== WIZ – WIZ zinc finger, Sus scrofa ==

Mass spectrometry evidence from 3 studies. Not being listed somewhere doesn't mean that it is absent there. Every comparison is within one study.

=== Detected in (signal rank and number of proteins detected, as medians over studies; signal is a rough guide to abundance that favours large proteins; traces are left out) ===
• granulosa cells  #900 of 4300 (1 study)
• pancreatic ductal organoids  #3800 of 8300 (1 study)
• pancreas  #4200 of 6000 (1 study)